Zfp644 Zinc finger protein 644 in Mus musculus

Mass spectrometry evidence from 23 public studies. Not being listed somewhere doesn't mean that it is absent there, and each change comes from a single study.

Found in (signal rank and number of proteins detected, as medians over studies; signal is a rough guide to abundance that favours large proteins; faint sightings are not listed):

- IMG microglial cells — rank 2600 of 8100 (1 study)
- retinal progenitor cells — rank 2600 of 4700 (1 study)
- blood progenitor cells — rank 4100 of 8300 (1 study)
- mast cells — rank 3800 of 6600 (1 study)
- T cells — rank 3600 of 6100 (1 study)
- mini-oocytes — rank 3700 of 6000 (1 study)
- cortical neurons — rank 4500 of 8600 (1 study)
- ML-1 cells — rank 4100 of 7000 (1 study)
- anterior presomitic mesoderm — rank 4400 of 7500 (1 study)
- head — rank 3900 of 5800 (1 study)
- bone marrow inflammatory monocytes — rank 4200 of 6700 (1 study)
- embryo — rank 4000 of 5700 (1 study)
- embryonic fibroblasts — rank 4400 of 7100 (4 studies, 3800 to 5400)
- somites — rank 4700 of 7500 (1 study)
- posterior presomitic mesoderm — rank 5100 of 7400 (1 study)

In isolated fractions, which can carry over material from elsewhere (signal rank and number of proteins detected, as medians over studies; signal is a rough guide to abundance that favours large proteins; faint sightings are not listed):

- forebrain excitatory neurons, nucleus — rank 540 of 2100 (1 study)

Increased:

- IgE and IL-4 vs untreated [cultured primary mouse mast cells]: 1.7× (n=4)

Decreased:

- 4 weeks vs 1 week of age [brain of C57BL/6J mice]: 3.7× (n=9)
- hepatocyte Tsc1 knockout with RagA GTP vs wild type [livers of adult female mice after 24 h fasting]: 1.4× (n=4)
- postnatal day 10 vs day 5 [oocytes isolated from mouse ovaries]: quantified only in P5 (n=6)

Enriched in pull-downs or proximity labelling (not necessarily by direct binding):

- BirA*-LSD1 pull-down vs BirA*-NLS, retinoic acid for 66 h [streptavidin pull-downs from mouse embryonic stem cells stably expressing BirA* fusion proteins]: 4.5× (n=4)
- H3K9me3-targeted ProtA-Turbo vs IgG-targeted control, in Suv39h1/2 double knockout cells [streptavidin pull-downs after antibody-targeted ProtA-Turbo biotinylation in mouse embryonic stem cells]: 7.6× (n=3)

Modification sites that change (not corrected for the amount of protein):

- S1185 phosphorylation (E9QA22): EPO vs untreated, wild-type JAK2 [mouse Ba/F3 pro-B cells expressing JAK2]: 3.3× lower (n=4)
- S996 phosphorylation (E9QA22): Ybx1 shRNA knockdown vs non-targeting shRNA [mouse Ba/F3 pro-B cells expressing JAK2 V617F]: 1.8× higher (n=4)
- T165 phosphorylation (E9QA22): HBSS starvation (1 h) vs fed DMEM, in ULK1-re-expressing cells [ULK1/ULK2 double knockout mouse embryonic fibroblasts]: 1.8× lower (n=5)